rpsN (Small ribosomal subunit protein uS14) in Zymomonas mobilis

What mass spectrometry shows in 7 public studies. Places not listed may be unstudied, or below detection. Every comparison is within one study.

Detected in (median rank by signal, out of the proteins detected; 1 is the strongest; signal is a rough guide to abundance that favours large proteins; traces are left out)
• cultured cells	rank 260 of 1500 (7 studies, 150 to 440)

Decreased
• oxygen exposure for 120 min vs anaerobic time zero — Zymomonas mobilis ZM4 cultures in minimal glucose medium — 1.9× (n=3)
• 0.15 M isobutanol vs untreated minimal medium — Zymomonas mobilis ZM4 cultures grown anaerobically — 2.1× (n=4)